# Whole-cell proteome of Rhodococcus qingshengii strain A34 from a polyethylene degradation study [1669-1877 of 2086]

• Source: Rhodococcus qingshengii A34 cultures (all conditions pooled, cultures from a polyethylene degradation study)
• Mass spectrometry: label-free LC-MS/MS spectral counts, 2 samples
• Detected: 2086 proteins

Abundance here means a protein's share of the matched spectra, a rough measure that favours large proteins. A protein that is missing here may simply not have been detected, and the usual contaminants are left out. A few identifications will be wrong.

Pirin (1661425.20.peg.63): 93 ppm; hypothetical protein (1661425.20.peg.2356): 93 ppm; hypothetical protein (1661425.20.peg.6655): 92 ppm; Putative oxidoreductase (1661425.20.peg.5019): 92 ppm; FIG00994218: hypothetical protein (1661425.20.peg.3904): 92 ppm; Transcriptional regulator, MerR family (1661425.20.peg.6844): 92 ppm; NAD-dependent protein deacetylase of SIR2 family (1661425.20.peg.4848): 92 ppm; Monooxygenase IpdC (1661425.20.peg.3092): 92 ppm; UTP--glucose-1-phosphate uridylyltransferase (EC 2.7.7.9) (1661425.20.peg.4251): 92 ppm; Histidine utilization repressor (1661425.20.peg.3364): 92 ppm; YjbR family protein (1661425.20.peg.466): 92 ppm; hypothetical protein (1661425.20.peg.3210): 92 ppm; hypothetical protein (1661425.20.peg.5255): 92 ppm; hypothetical protein (1661425.20.peg.6509): 92 ppm; SOS-response repressor and protease LexA (EC 3.4.21.88) (1661425.20.peg.3666): 92 ppm; 4-hydroxy-3-methylbut-2-enyl diphosphate reductase (EC 1.17.7.4) (1661425.20.peg.772): 92 ppm; Acetaldehyde dehydrogenase, acetylating, (EC 1.2.1.10) in gene cluster for degradation of phenols, cresols, catechol (1661425.20.peg.4062): 92 ppm; Nodulation protein N-related dehydratase (1661425.20.peg.9): 92 ppm; hypothetical protein (1661425.20.peg.5173): 92 ppm; Guanylate kinase (EC 2.7.4.8) (1661425.20.peg.2507): 92 ppm.
Aldehyde dehydrogenase (EC 1.2.1.3) (1661425.20.peg.5133): 92 ppm; hypothetical protein (1661425.20.peg.6534): 92 ppm; hypothetical protein (1661425.20.peg.6137): 92 ppm; 3'-to-5' exoribonuclease RNase R (1661425.20.peg.5700): 92 ppm; Trans,polycis-decaprenyl diphosphate synthase (EC 2.5.1.86) (1661425.20.peg.5761): 92 ppm; hypothetical protein (1661425.20.peg.6321): 92 ppm; Glutamate racemase (EC 5.1.1.3) (1661425.20.peg.5082): 92 ppm; possible beta-lactamase (1661425.20.peg.136): 92 ppm; Anion-transporting ATPase Rv3679 (1661425.20.peg.1682): 92 ppm; hypothetical protein (1661425.20.peg.1798): 92 ppm; Cell division protein FtsQ (1661425.20.peg.6091): 92 ppm; Protease transmembrane heat shock protein HtpX (1661425.20.peg.5021): 92 ppm; hypothetical protein (1661425.20.peg.6359): 92 ppm; Glucosyl-3-phosphoglycerate synthase (EC 2.4.1.266) (1661425.20.peg.6011): 92 ppm; hypothetical protein (1661425.20.peg.6364): 92 ppm; Acyl-CoA dehydrogenase (EC 1.3.8.1), Mycobacterial subgroup FadE20 (1661425.20.peg.2306): 92 ppm; FIG00820927: hypothetical protein (1661425.20.peg.6010): 92 ppm; YpfJ protein, zinc metalloprotease superfamily (1661425.20.peg.2475): 92 ppm; Twin-arginine translocation protein TatB (1661425.20.peg.6000): 92 ppm; hypothetical protein (1661425.20.peg.5910): 92 ppm.
PTS system, N-acetylglucosamine-specific IIA component (EC 2.7.1.193) (1661425.20.peg.6409): 92 ppm; hypothetical protein (1661425.20.peg.5900): 92 ppm; Sulfate and thiosulfate import ATP-binding protein CysA (EC 3.6.3.25) (1661425.20.peg.5803): 92 ppm; hypothetical protein (1661425.20.peg.2701): 92 ppm; Galactose-1-phosphate uridylyltransferase (EC 2.7.7.10) (1661425.20.peg.3814): 92 ppm; beta-glycosyl hydrolase (1661425.20.peg.2894): 92 ppm; Integral membrane protein (1661425.20.peg.1113): 92 ppm; Transcriptional regulator, AcrR family (1661425.20.peg.1756): 92 ppm; Acyl-CoA dehydrogenase, long-chain specific (EC 1.3.8.8) (1661425.20.peg.3758): 91 ppm; DNA polymerase III delta subunit (EC 2.7.7.7) (1661425.20.peg.4870): 91 ppm; UspA domain protein (1661425.20.peg.581): 91 ppm; putative enoyl-CoA hydratase/isomerase family protein (1661425.20.peg.5460): 91 ppm; Deoxyribose-phosphate aldolase (EC 4.1.2.4) (1661425.20.peg.5574): 91 ppm; Transcriptional regulator, AcrR family (1661425.20.peg.6353): 91 ppm; Two component system response regulator MtrA (1661425.20.peg.1148): 91 ppm; 4-nitrophenylphosphatase (EC 3.1.3.41) (1661425.20.peg.2779): 91 ppm; Ethanolamine ammonia-lyase light chain (EC 4.3.1.7) (1661425.20.peg.5127): 91 ppm; Oxidoreductase, short-chain dehydrogenase/reductase family (1661425.20.peg.5813): 91 ppm; Short-chain dehydrogenase (1661425.20.peg.617): 91 ppm; hypothetical protein (1661425.20.peg.1099): 91 ppm.
23S rRNA (guanine(745)-N(1))-methyltransferase (EC 2.1.1.187) (1661425.20.peg.6007): 91 ppm; Glutathione S-transferase, omega (EC 2.5.1.18) (1661425.20.peg.5959): 91 ppm; hypothetical protein (1661425.20.peg.5983): 91 ppm; Large-conductance mechanosensitive channel (1661425.20.peg.601): 91 ppm; 5-formyltetrahydrofolate cyclo-ligase (EC 6.3.3.2) (1661425.20.peg.604): 91 ppm; Uncharacterized protein Rv2175c (1661425.20.peg.6068): 91 ppm; FIG017342: transmembrane protein (1661425.20.peg.6078): 91 ppm; hypothetical protein (1661425.20.peg.6138): 91 ppm; 1661425.20.peg.620: 91 ppm; ABC transporter, ATP-binding protein (1661425.20.peg.5932): 91 ppm; hypothetical protein (1661425.20.peg.5324): 91 ppm; hypothetical protein (1661425.20.peg.6668): 91 ppm; Arsenate reductase (EC 1.20.4.4) thioredoxin-coupled, LMWP family (1661425.20.peg.6963): 91 ppm; hypothetical protein (1661425.20.peg.5526): 91 ppm; Aldo/keto reductase, SCO4109 family (1661425.20.peg.5924): 91 ppm; Multiple polyol-specific dehydrogenase (EC 1.1.1.-) (1661425.20.peg.5736): 91 ppm; Uncharacterized membrane-anchored protein MSMEG_0563 (1661425.20.peg.826): 91 ppm; Uncharacterized integral membrane protein Rv3760 (1661425.20.peg.1481): 91 ppm; hypothetical protein (1661425.20.peg.5369): 91 ppm; hypothetical protein (1661425.20.peg.473): 91 ppm.
Diaminohydroxyphosphoribosylaminopyrimidine deaminase (EC 3.5.4.26) / 5-amino-6-(5-phosphoribosylamino)uracil reductase (EC 1.1.1.193) (1661425.20.peg.2519): 91 ppm; hypothetical protein (1661425.20.peg.1245): 91 ppm; Putative TetR-family transcriptional regulator (1661425.20.peg.5612): 91 ppm; Transcriptional regulator, ArsR family / Ligand-binding SRPBCC domain protein family (1661425.20.peg.2616): 91 ppm; Hypothetical protein of L-Asparaginase type 2-like superfamily (1661425.20.peg.165): 91 ppm; hypothetical protein (1661425.20.peg.1864): 91 ppm; ABC O-antigen transporter, ATP-binding component (1661425.20.peg.1921): 91 ppm; Transcriptional regulator, AcrR family (1661425.20.peg.7000): 91 ppm; hypothetical protein (1661425.20.peg.3237): 91 ppm; 1661425.20.peg.3275: 91 ppm; Prolipoprotein diacylglyceryl transferase (1661425.20.peg.4642): 91 ppm; Succinyl-CoA:3-ketoacid-coenzyme A transferase subunit B (EC 2.8.3.5) (1661425.20.peg.3552): 91 ppm; hypothetical protein (1661425.20.peg.6675): 91 ppm; Inositol-1-monophosphatase (EC 3.1.3.25) (1661425.20.peg.2349): 91 ppm; hypothetical protein (1661425.20.peg.5744): 91 ppm; hypothetical protein (1661425.20.peg.2279): 91 ppm; ABC transporter, permease protein 1 (cluster 5, nickel/peptides/opines) (1661425.20.peg.3066): 91 ppm; Lactam utilization protein LamB (1661425.20.peg.3234): 91 ppm; hypothetical protein (1661425.20.peg.3795): 91 ppm; Transcriptional regulator, AcrR family (1661425.20.peg.4049): 91 ppm.
Outer membrane protein romA (1661425.20.peg.459): 91 ppm; putative membrane protein (1661425.20.peg.4377): 91 ppm; Twin-arginine translocation protein TatC (1661425.20.peg.2678): 91 ppm; Alkaline shock protein 23 (1661425.20.peg.4237): 91 ppm; Prephenate dehydratase (EC 4.2.1.51) (1661425.20.peg.1991): 91 ppm; Polyphosphate kinase 2 (EC 2.7.4.1) (1661425.20.peg.409): 91 ppm; Transcriptional regulator, AcrR family (1661425.20.peg.104): 89 ppm; Precorrin-4 C(11)-methyltransferase (EC 2.1.1.133) (1661425.20.peg.2670): 89 ppm; hypothetical protein (1661425.20.peg.5122): 89 ppm; FIG005453: Putative DeoR-family transcriptional regulator (1661425.20.peg.2681): 89 ppm; Putative cryptic D-serine deaminase (EC 4.3.1.18) (1661425.20.peg.3015): 89 ppm; 1,2-phenylacetyl-CoA epoxidase, subunit C (EC 1.14.13.149) (1661425.20.peg.3822): 89 ppm; Adenylate cyclase (EC 4.6.1.1) (1661425.20.peg.3298): 89 ppm; Acetyl-CoA hydrolase (1661425.20.peg.3883): 89 ppm; DedA protein (1661425.20.peg.4369): 89 ppm; Predicted transcriptional regulator of N-Acetylglucosamine utilization, GntR family (1661425.20.peg.1497): 89 ppm; Cyclohexanone monooxygenase (EC 1.14.13.22) (1661425.20.peg.6362): 89 ppm; Mg/Co/Ni transporter MgtE, CBS domain-containing (1661425.20.peg.5995): 89 ppm; Metal chaperone, involved in Zn homeostasis (1661425.20.peg.1329): 89 ppm; Deacetylases, including yeast histone deacetylase and acetoin utilization protein (1661425.20.peg.2333): 89 ppm.
MCE-family lipoprotein LprK (MCE-family lipoprotein Mce1e) (1661425.20.peg.6370): 89 ppm; Intracellular protease (1661425.20.peg.4021): 89 ppm; Transcriptional regulator, AraC family (1661425.20.peg.319): 89 ppm; hypothetical protein (1661425.20.peg.6057): 89 ppm; TesB-like acyl-CoA thioesterase 5 (1661425.20.peg.2694): 89 ppm; hypothetical protein (1661425.20.peg.5282): 89 ppm; 1661425.20.peg.438: 88 ppm; Superfamily II DNA and RNA helicase (1661425.20.peg.5908): 88 ppm; 1661425.20.peg.4267: 88 ppm; Pyridoxal-5'-phosphate-dependent enzyme beta superfamily (fold type II) (1661425.20.peg.5658): 88 ppm; Enhanced intracellular survival protein (1661425.20.peg.3323): 88 ppm; GDP-L-fucose synthetase (EC 1.1.1.271) (1661425.20.peg.7100): 88 ppm; Alanine transaminase (EC 2.6.1.2) (1661425.20.peg.2960): 88 ppm; Predicted dye-decolorizing peroxidase (DyP), encapsulated subgroup (1661425.20.peg.2218): 88 ppm; ATP-dependent DNA helicase SCO5184 (1661425.20.peg.1200): 88 ppm; hypothetical protein (1661425.20.peg.353): 88 ppm; Cysteine synthesis adenylyltransferase/sulfurtransferase (1661425.20.peg.1183): 88 ppm; Two-component system sensor histidine kinase (1661425.20.peg.526): 88 ppm; DNA integrity scanning protein DisA (1661425.20.peg.3252): 88 ppm; Threonine dehydratase, catabolic (EC 4.3.1.19) @ L-serine dehydratase, (PLP)-dependent (EC 4.3.1.17) (1661425.20.peg.741): 88 ppm.
TldE/PmbA family protein, Actinobacterial subgroup (1661425.20.peg.2649): 88 ppm; Protein translocase subunit SecF (1661425.20.peg.2424): 88 ppm; Replicative DNA helicase (DnaB) (EC 3.6.4.12) (1661425.20.peg.5394): 88 ppm; Uncharacterized protein Rv3311 (1661425.20.peg.1046): 88 ppm; Transcriptional regulator, GntR family domain / Aspartate aminotransferase (EC 2.6.1.1) (1661425.20.peg.4389): 88 ppm; Valine--pyruvate aminotransferase (EC 2.6.1.66) (1661425.20.peg.2986): 88 ppm; 5-amino-6-(5-phosphoribosylamino)uracil reductase (EC 1.1.1.193) homolog (1661425.20.peg.2388): 75 ppm; hypothetical protein (1661425.20.peg.6663): 75 ppm; hypothetical protein (1661425.20.peg.6888): 75 ppm; hypothetical protein (1661425.20.peg.3339): 75 ppm; hypothetical protein (1661425.20.peg.623): 75 ppm; hypothetical protein (1661425.20.peg.2064): 75 ppm; Bis(5'-nucleosyl)-tetraphosphatase (asymmetrical) (EC 3.6.1.17) (1661425.20.peg.3270): 75 ppm; Pentapeptide repeat family protein (1661425.20.peg.991): 74 ppm; Glutaredoxin-like protein NrdH, required for reduction of Ribonucleotide reductase class Ib (1661425.20.peg.1344): 74 ppm; hypothetical protein (1661425.20.peg.1367): 74 ppm; 3'(2'),5'-bisphosphate nucleotidase (EC 3.1.3.7) (1661425.20.peg.6438): 74 ppm; Glycerophosphoryl diester phosphodiesterase (EC 3.1.4.46) (1661425.20.peg.2007): 74 ppm; hypothetical protein (1661425.20.peg.7229): 74 ppm; putative membrane protein (1661425.20.peg.1176): 74 ppm.
Transcriptional regulator, Xre family (1661425.20.peg.1083): 74 ppm; hypothetical protein (1661425.20.peg.3200): 74 ppm; 2,4-dihydroxyhept-2-ene-1,7-dioic acid aldolase (EC 4.1.2.52) (1661425.20.peg.7121): 74 ppm; hypothetical protein (1661425.20.peg.6195): 74 ppm; hypothetical protein (1661425.20.peg.5746): 74 ppm; Phosphate ABC transporter, ATP-binding protein PstB (TC 3.A.1.7.1) (1661425.20.peg.185): 74 ppm; Transcriptional regulator, IclR family (1661425.20.peg.4131): 74 ppm; 1661425.20.peg.6991: 74 ppm; Zinc ABC transporter, ATP-binding protein ZnuC (1661425.20.peg.3232): 74 ppm; putative secreted protein (1661425.20.peg.807): 74 ppm; Low molecular weight protein tyrosine phosphatase (EC 3.1.3.48) (1661425.20.peg.5710): 74 ppm; 2,3-butanediol dehydrogenase, S-alcohol forming, (S)-acetoin-specific (EC 1.1.1.76) (1661425.20.peg.4882): 74 ppm; hypothetical protein (1661425.20.peg.5663): 74 ppm; 2-amino-4-hydroxy-6-hydroxymethyldihydropteridine pyrophosphokinase (EC 2.7.6.3) (1661425.20.peg.4912): 74 ppm; Putative reductase (1661425.20.peg.886): 74 ppm; hypothetical protein (1661425.20.peg.5286): 74 ppm; FIG00995833: hypothetical protein (1661425.20.peg.5043): 74 ppm; hypothetical protein (1661425.20.peg.5653): 74 ppm; MCE-family protein MceD (1661425.20.peg.5039): 73 ppm; Domain of unknown function / LuxR family DNA-binding domain (1661425.20.peg.1489): 73 ppm.
Ribosomal-protein-S5p-alanine acetyltransferase (EC 2.3.1.128) (1661425.20.peg.607): 73 ppm; FIG00994474: hypothetical protein (1661425.20.peg.2691): 73 ppm; Uncharacterized Nudix hydrolase NudL (1661425.20.peg.2741): 73 ppm; hypothetical protein (1661425.20.peg.4999): 73 ppm; hypothetical protein (1661425.20.peg.2599): 73 ppm; Transcriptional factor in putative operon for degradation of branched-chain alkanes, nitroalkanes and may be also cyclic ketones, alkenoic acids (1661425.20.peg.1754): 73 ppm; Programmed cell death toxin YdcE (1661425.20.peg.7060): 73 ppm; Cysteine dioxygenase (EC 1.13.11.20) (1661425.20.peg.4905): 73 ppm; Putative hydrolase (1661425.20.peg.948): 73 ppm; 3-dehydroquinate dehydratase II (EC 4.2.1.10) (1661425.20.peg.2492): 73 ppm; Dihydrofolate reductase (EC 1.5.1.3) (1661425.20.peg.529): 73 ppm; hypothetical protein (1661425.20.peg.2474): 73 ppm; hypothetical protein (1661425.20.peg.1620): 73 ppm; Transcriptional regulator, GntR family (1661425.20.peg.2208): 73 ppm; Cytochrome oxidase biogenesis protein Surf1, facilitates heme A insertion (1661425.20.peg.5711): 73 ppm; Holliday junction ATP-dependent DNA helicase RuvB (EC 3.6.4.12) (1661425.20.peg.2420): 73 ppm; hypothetical protein (1661425.20.peg.6666): 73 ppm; Oxygen-independent coproporphyrinogen-III oxidase-like protein YggW (1661425.20.peg.5793): 73 ppm; hypothetical protein (1661425.20.peg.5841): 73 ppm; possible transcriptional regulator (1661425.20.peg.5858): 73 ppm.
hypothetical protein (1661425.20.peg.6369): 73 ppm; putative membrane protein (1661425.20.peg.5961): 73 ppm; hypothetical protein (1661425.20.peg.6372): 73 ppm; Nicotinate-nucleotide adenylyltransferase (EC 2.7.7.18) (1661425.20.peg.4863): 73 ppm; FIG111991: hypothetical protein (1661425.20.peg.916): 73 ppm; Endonuclease VIII (1661425.20.peg.4820): 73 ppm; XRE family transcriptional regulator (1661425.20.peg.7325): 73 ppm; Acetyltransferase, GNAT family (1661425.20.peg.6557): 73 ppm; Predicted L-lactate dehydrogenase, Fe-S oxidoreductase subunit YkgE (1661425.20.peg.3536): 73 ppm.